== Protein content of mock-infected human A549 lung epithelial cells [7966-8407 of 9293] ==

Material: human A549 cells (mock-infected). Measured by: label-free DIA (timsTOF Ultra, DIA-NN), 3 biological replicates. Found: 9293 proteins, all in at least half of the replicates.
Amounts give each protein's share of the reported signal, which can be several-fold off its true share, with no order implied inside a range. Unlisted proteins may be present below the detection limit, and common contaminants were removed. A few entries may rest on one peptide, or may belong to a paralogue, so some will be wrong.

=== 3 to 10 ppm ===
ABCA12 – Glucosylceramide transporter ABCA12
ABCA2 – ATP-binding cassette sub-family A member 2
ABCB1 – ATP-dependent translocase ABCB1
ABHD2 – Monoacylglycerol lipase ABHD2
ABITRAM – Protein Abitram
ACACB – Acetyl-CoA carboxylase 2
ACOT4 – Peroxisomal succinyl-coenzyme A thioesterase
ACP3 – Prostatic acid phosphatase
ADCY7 – Adenylate cyclase type 7
AFF1 – AF4/FMR2 family member 1
AFG1L – AFG1-like ATPase
AGMO – Alkylglycerol monooxygenase
AGPAT4 – 1-acyl-sn-glycerol-3-phosphate acyltransferase delta
AGR3 – Anterior gradient protein 3
AHDC1 – Transcription factor Gibbin
AKAP7 – A-kinase anchor protein 7 isoform gamma
ALG14 – UDP-N-acetylglucosamine transferase subunit ALG14
ALG3 – Dol-P-Man:Man(5)GlcNAc(2)-PP-Dol alpha-1,3-mannosyltransferase
ALPK1 – Alpha-protein kinase 1
AMN1 – Protein AMN1 homolog
AMPD3 – AMP deaminase 3
ANKRD10 – Ankyrin repeat domain-containing protein 10
ANKRD12 – Ankyrin repeat domain-containing protein 12
ANKRD39 – Ankyrin repeat domain-containing protein 39
ANKRD54 – Ankyrin repeat domain-containing protein 54
APBB1IP – Amyloid beta A4 precursor protein-binding family B member 1-interacting protein
APLF – Aprataxin and PNK-like factor
APPBP2 – Amyloid protein-binding protein 2
ARHGAP23 – Rho GTPase-activating protein 23
ARHGAP24 – Rho GTPase-activating protein 24
ARHGAP31 – Rho GTPase-activating protein 31
ARHGAP32 – Rho GTPase-activating protein 32
ARHGEF3 – Rho guanine nucleotide exchange factor 3
ARL14EP – ARL14 effector protein
ARL4A – ADP-ribosylation factor-like protein 4A
ARNT2 – Aryl hydrocarbon receptor nuclear translocator 2
ARSK – Arylsulfatase K
ASB1 – Ankyrin repeat and SOCS box protein 1
ASRGL1 – Isoaspartyl peptidase/L-asparaginase
ATF6B – Cyclic AMP-dependent transcription factor ATF-6 beta
ATG4A – Cysteine protease ATG4A
ATP13A2 – Polyamine-transporting ATPase 13A2
ATP5IF1 – ATPase inhibitor, mitochondrial
B3GNT3 – N-acetyllactosaminide beta-1,3-N-acetylglucosaminyltransferase 3
B4GALT5 – Beta-1,4-galactosyltransferase 5
BACE2 – Beta-secretase 2
BCL7A – B-cell CLL/lymphoma 7 protein family member A
BHLHE40 – Class E basic helix-loop-helix protein 40
BIRC3 – Baculoviral IAP repeat-containing protein 3
BMERB1 – bMERB domain-containing protein 1
BMPR2 – Bone morphogenetic protein receptor type-2
BNIP3 – BCL2/adenovirus E1B 19 kDa protein-interacting protein 3
BRCA1 – Breast cancer type 1 susceptibility protein
BRIP1 – Fanconi anemia group J protein
BRPF3 – Bromodomain and PHD finger-containing protein 3
BTBD10 – BTB/POZ domain-containing protein 10
BUB1 – Mitotic checkpoint serine/threonine-protein kinase BUB1
C15orf39 – Uncharacterized protein C15orf39
C1orf159 – Uncharacterized protein C1orf159
C1orf50 – Uncharacterized protein C1orf50
C1RL – Complement C1r subcomponent-like protein
C2CD3 – C2 domain-containing protein 3
C4orf33 – UPF0462 protein C4orf33
C6orf47 – Uncharacterized protein C6orf47
CACNB3 – Voltage-dependent L-type calcium channel subunit beta-3
CARD10 – Caspase recruitment domain-containing protein 10
CARD6 – Caspase recruitment domain-containing protein 6
CAV2 – Caveolin-2
CC2D2A – Coiled-coil and C2 domain-containing protein 2A
CCDC167 – Coiled-coil domain-containing protein 167
CCDC18 – Coiled-coil domain-containing protein 18
CCDC32 – Coiled-coil domain-containing protein 32
CCDC57 – Coiled-coil domain-containing protein 57
CCDC77 – Coiled-coil domain-containing protein 77
CCL2 – C-C motif chemokine 2
CCNL2 – Cyclin-L2
CCNQ – Cyclin-Q
CDC42EP1 – Cdc42 effector protein 1
CDCA3 – Cell division cycle-associated protein 3
CDKL5 – Cyclin-dependent kinase-like 5
CDR2 – Cerebellar degeneration-related protein 2
CELF2 – CUGBP Elav-like family member 2
CENPT – Centromere protein T
CEP128 – Centrosomal protein of 128 kDa
CEP68 – Centrosomal protein of 68 kDa
CEP76 – Centrosomal protein of 76 kDa
CEP95 – Centrosomal protein of 95 kDa
CFAP410 – Cilia- and flagella-associated protein 410
CLIC3 – Chloride intracellular channel protein 3
CLN3 – Battenin
CMPK2 – UMP-CMP kinase 2, mitochondrial
CMTM4 – CKLF-like MARVEL transmembrane domain-containing protein 4
CNOT6L – CCR4-NOT transcription complex subunit 6-like
COL2A1 – Collagen alpha-1(II) chain
COL5A1 – Collagen alpha-1(V) chain
COL6A1 – Collagen alpha-1(VI) chain
COQ10A – Coenzyme Q-binding protein COQ10 homolog A, mitochondrial
COQ4 – Ubiquinone biosynthesis protein COQ4 homolog, mitochondrial
CRABP2 – Cellular retinoic acid-binding protein 2
CRACD – Capping protein-inhibiting regulator of actin dynamics
CRCP – DNA-directed RNA polymerase III subunit RPC9
CRPPA – D-ribitol-5-phosphate cytidylyltransferase
CSPP1 – Centrosome and spindle pole-associated protein 1
CTNNAL1 – Alpha-catulin
CYB561 – Transmembrane ascorbate-dependent reductase CYB561
CYB5D2 – Neuferricin
CYP2U1 – Cytochrome P450 2U1
DAPK2 – Death-associated protein kinase 2
DCAF5 – DDB1- and CUL4-associated factor 5
DCLRE1C – Protein artemis
DDX11 – ATP-dependent DNA helicase DDX11
DEF8 – Differentially expressed in FDCP 8 homolog
DENND4B – DENN domain-containing protein 4B
DEPDC5 – GATOR1 complex protein DEPDC5
DGKD – Diacylglycerol kinase delta
DGKE – Diacylglycerol kinase epsilon
DGKQ – Diacylglycerol kinase theta
DHDDS – Dehydrodolichyl diphosphate synthase complex subunit DHDDS
DIPK1B – Divergent protein kinase domain 1B
DLG4 – Disks large homolog 4
DNAAF3 – Dynein axonemal assembly factor 3
DNAJC6 – Auxilin
DRAM2 – DNA damage-regulated autophagy modulator protein 2
DUSP11 – RNA/RNP complex-1-interacting phosphatase
DXO – Decapping and exoribonuclease protein
EGFL7 – Epidermal growth factor-like protein 7
EIF2AK1 – Eukaryotic translation initiation factor 2-alpha kinase 1
EIF4E3 – Eukaryotic translation initiation factor 4E type 3
ELL2 – RNA polymerase II elongation factor ELL2
EMP3 – Epithelial membrane protein 3
EOLA1 – Protein EOLA1
EPB41L5 – Band 4.1-like protein 5
EPC2 – Enhancer of polycomb homolog 2
ESRRA – Steroid hormone receptor ERR1
ETFRF1 – Electron transfer flavoprotein regulatory factor 1
EZH1 – Histone-lysine N-methyltransferase EZH1
FADS3 – Fatty acid desaturase 3
FAM118A – Protein FAM118A
FAM13A – Protein FAM13A
FAM171A2 – Protein FAM171A2
FAM185A – Protein FAM185A
FAM222B – Protein FAM222B
FAM241A – Uncharacterized protein FAM241A
FANCL – E3 ubiquitin-protein ligase FANCL
FBN2 – Fibrillin-2
FBXL19 – F-box/LRR-repeat protein 19
FBXO44 – F-box only protein 44
FBXO9 – F-box only protein 9
FCHSD1 – F-BAR and double SH3 domains protein 1
FIRRM – FIGNL1-interacting regulator of recombination and mitosis
FLVCR2 – Choline/ethanolamine transporter FLVCR2
FMO5 – Flavin-containing monooxygenase 5
FOSB – Protein FosB
FRMD3 – FERM domain-containing protein 3
FRRS1 – Ferric-chelate reductase 1
G6PC3 – Glucose-6-phosphatase 3
GAS8 – Dynein regulatory complex subunit 4
GCNT1 – Beta-1,3-galactosyl-O-glycosyl-glycoprotein beta-1,6-N-acetylglucosaminyltransferase
GMCL1 – Germ cell-less protein-like 1
GNB4 – Guanine nucleotide-binding protein subunit beta-4
GOLGA7B – Golgin subfamily A member 7B
GOLT1B – Vesicle transport protein GOT1B
GPC6 – Glypican-6
GPNMB – Transmembrane glycoprotein NMB
GPRIN2 – G protein-regulated inducer of neurite outgrowth 2
GTPBP3 – 5-taurinomethyluridine-[tRNA] synthase subunit GTPB3, mitochondrial
GUCD1 – Protein GUCD1
HCN2 – Potassium/sodium hyperpolarization-activated cyclic nucleotide-gated channel 2
HEG1 – Protein HEG homolog 1
HES1 – Transcription factor HES-1
HIPK2 – Homeodomain-interacting protein kinase 2
HMBOX1 – Homeobox-containing protein 1
HMGXB4 – HMG domain-containing protein 4
HNF1A – Hepatocyte nuclear factor 1-alpha
HOGA1 – 4-hydroxy-2-oxoglutarate aldolase, mitochondrial
HPS1 – BLOC-3 complex member HPS1
HTRA1 – Serine protease HTRA1
HYLS1 – Centriolar and ciliogenesis-associated protein HYLS1
IFTAP – Intraflagellar transport-associated protein
IKBKE – Inhibitor of nuclear factor kappa-B kinase subunit epsilon
IL10RB – Interleukin-10 receptor subunit beta
IL17RC – Interleukin-17 receptor C
IL1RAP – Interleukin-1 receptor accessory protein
INO80E – INO80 complex subunit E
INSR – Insulin receptor
IPMK – Inositol polyphosphate multikinase
IPPK – Inositol-pentakisphosphate 2-kinase
IRF1 – Interferon regulatory factor 1
IRF2 – Interferon regulatory factor 2
KBTBD11 – Kelch repeat and BTB domain-containing protein 11
KCNK1 – Potassium channel subfamily K member 1
KCTD21 – BTB/POZ domain-containing protein KCTD21
KDM4C – Lysine-specific demethylase 4C
KIAA0232 – Uncharacterized protein KIAA0232
KIAA0586 – Protein TALPID3
KLHL18 – Kelch-like protein 18
KMT2E – Inactive histone-lysine N-methyltransferase 2E
KMT5B – Histone-lysine N-methyltransferase KMT5B
KPTN – KICSTOR complex protein kaptin
LARP1B – La-related protein 1B
LATS1 – Serine/threonine-protein kinase LATS1
LEPROT – Leptin receptor gene-related protein
LGR4 – Leucine-rich repeat-containing G-protein coupled receptor 4
LIAS – Lipoyl synthase, mitochondrial
LIMD2 – LIM domain-containing protein 2
LIN37 – Protein lin-37 homolog
LIN52 – Protein lin-52 homolog
LIPE – Hormone-sensitive lipase
LONRF2 – LON peptidase N-terminal domain and RING finger protein 2
LRATD2 – Protein LRATD2
LRFN1 – Leucine-rich repeat and fibronectin type III domain-containing protein 1
LRIF1 – Ligand-dependent nuclear receptor-interacting factor 1
LRP12 – Low-density lipoprotein receptor-related protein 12
LRRC8C – Volume-regulated anion channel subunit LRRC8C
LSM10 – U7 snRNA-associated Sm-like protein LSm10
LTO1 – Protein LTO1 homolog
LYSMD3 – LysM and putative peptidoglycan-binding domain-containing protein 3
MAP3K6 – Mitogen-activated protein kinase kinase kinase 6
MAP3K8 – Mitogen-activated protein kinase kinase kinase 8
MAPDA – N6-Methyl-AMP deaminase
MARCHF7 – E3 ubiquitin-protein ligase MARCHF7
MCM8 – DNA helicase MCM8
MED6 – Mediator of RNA polymerase II transcription subunit 6
MEIOC – Meiosis-specific coiled-coil domain-containing protein MEIOC
METTL25 – Probable methyltransferase-like protein 25
MEX3D – RNA-binding protein MEX3D
MFSD11 – UNC93-like protein MFSD11
MFSD8 – Major facilitator superfamily domain-containing protein 8
MIB2 – E3 ubiquitin-protein ligase MIB2
MINDY2 – Ubiquitin carboxyl-terminal hydrolase MINDY-2
MIPOL1 – Mirror-image polydactyly gene 1 protein
MLH3 – DNA mismatch repair protein Mlh3
MPV17 – Mitochondrial inner membrane protein Mpv17
MRAS – Ras-related protein M-Ras
MT-ATP8 – ATP synthase F(0) complex subunit 8
MT2A – Metallothionein-2
MTCL3 – Microtubule cross-linking factor 3
MTFR2 – Mitochondrial fission regulator 2
MTRES1 – Mitochondrial transcription rescue factor 1
MVB12B – Multivesicular body subunit 12B
MYBL2 – Myb-related protein B
N4BP2L2 – NEDD4-binding protein 2-like 2
NAA80 – N-alpha-acetyltransferase 80
NABP1 – SOSS complex subunit B2
NAP1L5 – Nucleosome assembly protein 1-like 5
NAT8L – N-acetylaspartate synthetase
NAT9 – Alpha/beta-tubulin-N-acetyltransferase 9
NATD1 – Protein NATD1
NAV3 – Neuron navigator 3
NHSL1 – NHS-like protein 1
NLK – Serine/threonine-protein kinase NLK
NOP10 – H/ACA ribonucleoprotein complex subunit 3
NR1D2 – Nuclear receptor subfamily 1 group D member 2
NRM – Nurim
NXT2 – NTF2-related export protein 2
OGFOD2 – 2-oxoglutarate and iron-dependent oxygenase domain-containing protein 2
OPHN1 – Oligophrenin-1
ORMDL1 – ORM1-like protein 1
OTULINL – Inactive ubiquitin thioesterase OTULINL
PANK1 – Pantothenate kinase 1
PBX2 – Pre-B-cell leukemia transcription factor 2
PCDH7 – Protocadherin-7
PCGF5 – Polycomb group RING finger protein 5
PCMTD2 – Protein-L-isoaspartate O-methyltransferase domain-containing protein 2
PDCD2 – Programmed cell death protein 2
PDE3B – cGMP-inhibited 3',5'-cyclic phosphodiesterase 3B
PEDS1 – Plasmanylethanolamine desaturase 1
PHLPP1 – PH domain leucine-rich repeat-containing protein phosphatase 1
PHLPP2 – PH domain leucine-rich repeat-containing protein phosphatase 2
PHYHIPL – Phytanoyl-CoA hydroxylase-interacting protein-like
PIAS3 – E3 SUMO-protein ligase PIAS3
PIEZO1 – Piezo-type mechanosensitive ion channel component 1
PIGA – Phosphatidylinositol N-acetylglucosaminyltransferase subunit A
PIGW – Glucosaminyl-phosphatidylinositol-acyltransferase PIGW
PITPNC1 – Cytoplasmic phosphatidylinositol transfer protein 1
PJA2 – E3 ubiquitin-protein ligase Praja-2
PKMYT1 – Membrane-associated tyrosine- and threonine-specific cdc2-inhibitory kinase
PLCD4 – 1-phosphatidylinositol 4,5-bisphosphate phosphodiesterase delta-4
PLEKHA8 – Pleckstrin homology domain-containing family A member 8
PLEKHH3 – Pleckstrin homology domain-containing family H member 3
PLEKHJ1 – Pleckstrin homology domain-containing family J member 1
PNMA8A – Paraneoplastic antigen-like protein 8A
POLR3GL – DNA-directed RNA polymerase III subunit RPC7-like
PPFIA3 – Liprin-alpha-3
PPM1D – Protein phosphatase 1D
PPP1R12B – Protein phosphatase 1 regulatory subunit 12B
PPP1R13B – Apoptosis-stimulating of p53 protein 1
PPP2R3C – Serine/threonine-protein phosphatase 2A regulatory subunit B'' subunit gamma
PRDM2 – PR domain zinc finger protein 2
PREX1 – Phosphatidylinositol 3,4,5-trisphosphate-dependent Rac exchanger 1 protein
PRKD3 – Serine/threonine-protein kinase D3
PRMT2 – Protein arginine N-methyltransferase 2
PRR14 – Proline-rich protein 14
PWWP2B – PWWP domain-containing protein 2B
PXK – PX domain-containing protein kinase-like protein
RAB3IL1 – Guanine nucleotide exchange factor for Rab-3A
RAD51 – DNA repair protein RAD51 homolog 1
RANBP17 – Ran-binding protein 17
RASA3 – Ras GTPase-activating protein 3
RASEF – Ras and EF-hand domain-containing protein
RASSF5 – Ras association domain-containing protein 5
RASSF6 – Ras association domain-containing protein 6
RBP1 – Retinol-binding protein 1
RBP7 – Retinoid-binding protein 7
RECK – Reversion-inducing cysteine-rich protein with Kazal motifs
RECQL4 – ATP-dependent DNA helicase Q4
RETREG2 – Reticulophagy regulator 2
REXO1 – RNA exonuclease 1 homolog
RFLNB – Refilin-B
RFWD3 – E3 ubiquitin-protein ligase RFWD3
RGS12 – Regulator of G-protein signaling 12
RGS3 – Regulator of G-protein signaling 3
RHOBTB3 – Rho-related BTB domain-containing protein 3
RMI1 – RecQ-mediated genome instability protein 1
RMI2 – RecQ-mediated genome instability protein 2
RPS6KA6 – Ribosomal protein S6 kinase alpha-6
RRAGB – Ras-related GTP-binding protein B
RSBN1 – Lysine-specific demethylase 9
RUNX1 – Runt-related transcription factor 1
S100A9 – Protein S100-A9
SCOC – Short coiled-coil protein
SELENOM – Selenoprotein M
SENP5 – Sentrin-specific protease 5
SEPSECS – O-phosphoseryl-tRNA(Sec) selenium transferase
SERINC3 – Serine incorporator 3
SETD6 – N-lysine methyltransferase SETD6
SFMBT1 – Scm-like with four MBT domains protein 1
SGSM2 – Small G protein signaling modulator 2
SH2D4B – SH2 domain-containing protein 4B
SH3BGRL2 – SH3 domain-binding glutamic acid-rich-like protein 2
SH3BP5 – SH3 domain-binding protein 5
SHQ1 – Protein SHQ1 homolog
SHROOM1 – Protein Shroom1
SIGIRR – Single Ig IL-1-related receptor
SIK3 – Serine/threonine-protein kinase SIK3
SIMC1 – SUMO-interacting motif-containing protein 1
SIX4 – Homeobox protein SIX4
SLC16A7 – Monocarboxylate transporter 2
SLC22A23 – Solute carrier family 22 member 23
SLC25A14 – Brain mitochondrial carrier protein 1
SLC25A36 – Solute carrier family 25 member 36
SLC29A2 – Equilibrative nucleoside transporter 2
SLC35B1 – Solute carrier family 35 member B1
SLC51B – Organic solute transporter subunit beta
SLC6A15 – Sodium-dependent neutral amino acid transporter B(0)AT2
SNAPC1 – snRNA-activating protein complex subunit 1
SNRK – SNF-related serine/threonine-protein kinase
SNRNP25 – U11/U12 small nuclear ribonucleoprotein 25 kDa protein
SNX16 – Sorting nexin-16
SOX2 – Transcription factor SOX-2
SPATA18 – Mitochondria-eating protein
SPIN4 – Spindlin-4
SRGAP3 – SLIT-ROBO Rho GTPase-activating protein 3
ST3GAL2 – CMP-N-acetylneuraminate-beta-galactosamide-alpha-2,3-sialyltransferase 2
ST7 – Suppressor of tumorigenicity 7 protein
STARD13 – StAR-related lipid transfer protein 13
STOML1 – Stomatin-like protein 1
SUPT4H1 – Transcription elongation factor SPT4
SUV39H1 – Histone-lysine N-methyltransferase SUV39H1
SUV39H2 – Histone-lysine N-methyltransferase SUV39H2
SWSAP1 – ATPase SWSAP1
SYBU – Syntabulin
SYDE1 – Rho GTPase-activating protein SYDE1
SYNPO2 – Synaptopodin-2
SYT13 – Synaptotagmin-13
SZT2 – KICSTOR complex protein SZT2
TAF11 – Transcription initiation factor TFIID subunit 11
TAF3 – Transcription initiation factor TFIID subunit 3
TAF9B – Transcription initiation factor TFIID subunit 9B
TAGLN3 – Transgelin-3
TATDN2 – 3'-5' RNA nuclease TATDN2
TBX18 – T-box transcription factor TBX18
TCEAL9 – Transcription elongation factor A protein-like 9
TCF3 – Transcription factor E2-alpha
TECPR1 – Tectonin beta-propeller repeat-containing protein 1
TENT5A – Terminal nucleotidyltransferase 5A
TESK1 – Dual specificity testis-specific protein kinase 1
TET3 – Methylcytosine dioxygenase TET3
TIA1 – Cytotoxic granule associated RNA binding protein TIA1
TIFA – TRAF-interacting protein with FHA domain-containing protein A
TIGD2 – Tigger transposable element-derived protein 2
TLCD1 – TLC domain-containing protein 1
TMC6 – Transmembrane channel-like protein 6
TMEM161B – Transmembrane protein 161B
TMEM186 – Transmembrane protein 186
TMEM260 – Protein O-mannosyl-transferase TMEM260
TMEM268 – Transmembrane protein 268
TMEM63A – Mechanosensitive cation channel TMEM63A
TMTC2 – Protein O-mannosyl-transferase TMTC2
TMTC4 – Protein O-mannosyl-transferase TMTC4
TOGARAM1 – TOG array regulator of axonemal microtubules protein 1
TPK1 – Thiamine pyrophosphokinase 1
TPRN – Taperin
TRAF3IP2 – E3 ubiquitin ligase TRAF3IP2
TRAK1 – Trafficking kinesin-binding protein 1
TRIM37 – E3 ubiquitin-protein ligase TRIM37
TRIM39 – E3 ubiquitin-protein ligase TRIM39
TSPAN1 – Tetraspanin-1
TSPYL4 – Testis-specific Y-encoded-like protein 4
TTC39A – Tetratricopeptide repeat protein 39A
TTPAL – Alpha-tocopherol transfer protein-like
TVP23B – Golgi apparatus membrane protein TVP23 homolog B
TXNRD3 – Thioredoxin reductase 3
UBE2Q2 – Ubiquitin-conjugating enzyme E2 Q2
UGCG – Ceramide glucosyltransferase
UGT1A6 – UDP-glucuronosyltransferase 1A6
UNKL – Putative E3 ubiquitin-protein ligase UNKL
USB1 – U6 snRNA phosphodiesterase 1
USP35 – Ubiquitin carboxyl-terminal hydrolase 35
UVSSA – UV-stimulated scaffold protein A
VANGL2 – Vang-like protein 2
VEZF1 – Vascular endothelial zinc finger 1
VWA5A – von Willebrand factor A domain-containing protein 5A
VWA5B2 – von Willebrand factor A domain-containing protein 5B2
WDR25 – WD repeat-containing protein 25
WDR72 – WD repeat-containing protein 72
WDTC1 – WD and tetratricopeptide repeats protein 1
WLS – Protein wntless homolog
ZBED4 – Zinc finger BED domain-containing protein 4
ZBTB33 – Transcriptional regulator Kaiso
ZBTB40 – Zinc finger and BTB domain-containing protein 40
ZC3H12A – Endoribonuclease ZC3H12A
ZHX3 – Zinc fingers and homeoboxes protein 3
ZKSCAN4 – Zinc finger protein with KRAB and SCAN domains 4
ZKSCAN8 – Zinc finger protein with KRAB and SCAN domains 8
ZMAT5 – Zinc finger matrin-type protein 5
ZNF131 – Zinc finger protein 131
ZNF146 – Zinc finger protein OZF
ZNF208 – Zinc finger protein 208
ZNF224 – Zinc finger protein 224
ZNF264 – Zinc finger protein 264
ZNF277 – Zinc finger protein 277
ZNF292 – Zinc finger protein 292
ZNF410 – Zinc finger protein 410
ZNF444 – Zinc finger protein 444
ZNF624 – Zinc finger protein 624
ZNF646 – Zinc finger protein 646
ZNF84 – Zinc finger protein 84
ZNF865 – Zinc finger protein 865
ZRANB3 – DNA annealing helicase and endonuclease ZRANB3
ZSCAN22 – Zinc finger and SCAN domain-containing protein 22
ZSCAN26 – Zinc finger and SCAN domain-containing protein 26